## Escherichia coli degP – Periplasmic serine endoprotease DegP

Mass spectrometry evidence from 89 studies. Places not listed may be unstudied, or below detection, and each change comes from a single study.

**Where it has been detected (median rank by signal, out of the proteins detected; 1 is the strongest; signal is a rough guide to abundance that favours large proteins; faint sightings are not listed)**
- cultured cells; rank 270 of 1600 (69 studies, middle half 180 to 410)
- adhered cells; rank 230 of 1000 (1 study)
- cultured cells (Escherichia coli with Eggerthella lenta); rank 270 of 1300 (1 study)
- biofilm; rank 350 of 2100 (2 studies, 250 to 440)
- cultured cells (Escherichia coli with Escherichia phage hildybeyeler); rank 380 of 2400 (1 study)
- cultured cells (Escherichia coli with Escherichia virus T7); rank 440 of 2700 (1 study)
- bdelloplasts (Escherichia coli with Bdellovibrio bacteriovorus); rank 290 of 670 (1 study)
- cultured cells (Escherichia coli with Piromyces finnis); rank 540 of 1600 (1 study)

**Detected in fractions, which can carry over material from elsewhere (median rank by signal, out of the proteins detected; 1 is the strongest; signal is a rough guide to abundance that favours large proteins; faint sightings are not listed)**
- cultured cells, protein aggregates; rank 10 of 2400 (1 study)
- cultured cells, cell surface; rank 24 of 700 (1 study)
- cultured cells, insoluble fraction; rank 140 of 2000 (2 studies, 86 to 190)
- cultured cells, Tris/SDS-soluble fraction; rank 88 of 650 (1 study)
- cultured cells, membrane vesicles, gradient fraction 8; rank 160 of 2000 (1 study)
- cultured cells, membrane vesicles; rank 140 of 1500 (1 study)
- cultured cells, biomineralized gold nanoparticles; rank 56 of 230 (1 study)
- cultured cells, membrane vesicles, gradient fraction 10; rank 130 of 1100 (1 study)
- cultured cells, outer membrane vesicles; rank 55 of 210 (1 study)
- cultured cells, membrane vesicles, gradient fraction 11; rank 170 of 1900 (1 study)
- cultured cells, membrane vesicles, gradient fraction 2; rank 110 of 760 (1 study)
- cultured cells, Tris/Triton X-100-soluble fraction; rank 120 of 820 (1 study)
- cultured cells, membranes; rank 160 of 1600 (2 studies, 110 to 210)
- cultured cells, extracellular vesicles; rank 110 of 660 (2 studies, 85 to 130)
- cultured cells, membrane vesicles, gradient fraction 7; rank 190 of 2000 (1 study)
- colony biofilm, outer membrane and extracellular matrix; rank 110 of 610 (1 study)
- cultured cells, membrane vesicles, gradient fraction 6; rank 210 of 2000 (1 study)
- cultured cells, membrane vesicles, gradient fraction 5; rank 240 of 2000 (1 study)
- cultured cells, ribosomes; rank 140 of 660 (1 study)
- culture medium (Escherichia phage lambda with Escherichia coli); rank 220 of 1500 (1 study)
- cultured cells, membrane vesicles, gradient fraction 3; rank 240 of 1600 (1 study)
- cultured cells, inclusion bodies; rank 200 of 1100 (1 study)
- cultured cells, membrane vesicles, gradient fraction 4; rank 280 of 2000 (1 study)
- cultured cells, soluble fraction; rank 300 of 2100 (1 study)
- cultured cells, soluble high molecular weight fraction; rank 300 of 1800 (1 study)
- cultured cells, 20S particles; rank 250 of 1100 (1 study)

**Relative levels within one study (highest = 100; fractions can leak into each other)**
- fractions of cultured cells: Tris/Triton X-100-soluble fraction 100, Tris/SDS-soluble fraction 87, Tris-soluble fraction 15

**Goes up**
- biofilms of Escherichia coli strain Ec223 | TMN vs water control | 2.1× (n=4)
- biofilms of Escherichia coli variant TMN_2 derived from strain Ec1655 vs biofilms of Escherichia coli strain Ec1655 | TMN-selected variant TMN_2 vs parental strain, both water controls | 2.2× (n=4)
- Escherichia coli BW25113 cultures carrying the pMW118 vector | CP4-57 prophage deletion vs wild type, both with pMW118 vector | 1.5× (n=3)
- Escherichia coli BW25113 cultures carrying the pMW118 vector | ssrA deletion vs wild type, both with pMW118 vector | 1.5× (n=3)
- Escherichia coli MG1655 cultures | CP4-57 prophage deletion vs wild type, mid-log in LB | 1.7× (n=3)
- Escherichia coli MG1655 cultures | ssrA deletion vs wild type, mid-log in LB | 1.7× (n=3)
- Escherichia coli K-12 cells | norvaline added vs no addition, editing-deficient IleRS with clpB deletion | 1.5× (n=4)
- Escherichia coli BW25113 total proteome | combined ettA, uup, yheS and ybiT deletion vs wild type | 1.7× (n=2)
- Escherichia coli W3110 Δrha cells carrying a rhamnose-inducible expression vector, grown in LB | periplasmic hGH production (DsbA signal peptide) vs empty vector | 2.7× (n=3)
- Escherichia coli W3110 Δrha cells carrying a rhamnose-inducible expression vector, grown in LB | periplasmic hGH production (Hbp signal peptide) vs empty vector | 2.2× (n=3)
- Escherichia coli W3110 Δrha cells carrying a rhamnose-inducible expression vector, grown in LB | periplasmic hGH production (OmpA signal peptide) vs empty vector | 2× (n=3)
- Escherichia coli K-12 MG1655 cells grown in MOPS glucose minimal medium | fur deletion vs wild type, aerobic growth | 1.6× (n=3)
- extraintestinal pathogenic Escherichia coli strain UTI89 grown in LB to mid-log phase | miaA deletion vs wild type | 1.7× (n=3)
- Escherichia coli MG1655 cultures grown to mid-log phase | relA spoT double mutant vs wild type | 1.7× (n=3)
- OOPS interphase (protein-RNA adducts) from UV-cross-linked Escherichia coli cells | RNase digestion vs no RNase | 2.5× (n=4)
- Escherichia coli K-12 MG1655 cells grown in Gutnick minimal medium and nitrogen-starved for 24 h | hfq deletion vs wild type | 2.4× (n=3)
- Escherichia coli ATCC 25922 grown to early stationary phase in Mueller-Hinton broth | nitroxoline-resistant mutant M1 vs wild type | 3.4× (n=4)
- Escherichia coli clinical isolate FI10 cultures in LB medium | recA deletion vs wild type, both treated with ciprofloxacin | 1.6× (n=6)
- engineered formatotrophic Escherichia coli K4 strains | evolved K4Me1 vs K4e parental strain | 1.7× (n=3)
- Escherichia coli BW25113 cells grown in M9 minimal medium | glucose plus casamino acids vs glucose only, argR deletion | 1.6× (n=3)
- Escherichia coli BLR(DE3) cells grown in Luria Bertani broth | stationary phase (22 h) vs exponential phase (3 h) | 2.5× (n=5)
- Escherichia coli BW25113 cells grown in Mueller Hinton broth, exponential phase | tolC ybjP double deletion vs wild type, exponential phase | 1.6× (n=3)
- soluble fraction of E. coli delta metC cells grown in minimal medium to stationary phase | Resc4 expression vs natural metC expression | 1.5× (n=3)
- Escherichia coli K-12 MG1655 cells in late stationary phase LB culture | tsp deletion vs wild type | 1.6× (n=3)
- human SNU-C5 colorectal cancer cells | EPEC-0 infection (2 h) vs uninfected | 6× (n=2)
- human SNU-C5 colorectal cancer cells | EPEC-1 infection (2 h) vs uninfected | 38× (n=2)
- human SNU-C5 colorectal cancer cells | EPEC-2 infection (2 h) vs uninfected | 28× (n=2)
- human SNU-C5 colorectal cancer cells | EPEC-1 TirAA infection (2 h) vs uninfected | 46× (n=2)

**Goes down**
- Escherichia coli MG1655 cells grown in LB | dnaKJ deletion vs wild type | 1.5× (n=2)
- Escherichia coli K12 cells recovered from titanium discs after 24 h | nanopillar surface NW-850-5 vs smooth titanium control surface | 1.6× (n=3)
- Escherichia coli K-12 MG1655 cells grown in MOPS glucose minimal medium | aerobic vs anaerobic growth, wild type | 2.3× (n=3)
- Escherichia coli K-12 cells growing in LB | 90 min outgrowth vs stationary phase (0 min) | 1.6× (n=2)
- OOPS interphase (protein-RNA adducts) from UV-cross-linked Escherichia coli K-12 DH5α cells grown in M9LB medium | early stationary phase vs exponential phase | 1.4× (n=3)
- Escherichia coli ATCC 25922 grown to early stationary phase in Mueller-Hinton broth | nitroxoline-resistant mutant M7 vs wild type | 1.6× (n=4)

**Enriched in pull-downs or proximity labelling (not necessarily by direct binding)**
- pull-downs from Escherichia coli MG1655 lysate with immobilized DXPS-ABP 1 adducts | DXPS-ABP 1 adduct pull-down vs biotin control | 2.1× (n=3, technical repeats)

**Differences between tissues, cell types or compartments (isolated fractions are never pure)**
- Escherichia coli K-12 MG1655 cells grown in LB to early stationary phase | Tris/Triton X-100-soluble fraction vs Tris-soluble fraction | 9.6× higher (n=3)
- Escherichia coli K-12 MG1655 cells grown in LB to early stationary phase | Tris/SDS-soluble fraction vs Tris-soluble fraction | 6.2× higher (n=3)
- Escherichia coli cultured cells | outer membrane vesicles vs parent whole bacteria | 4.4× higher (n=3)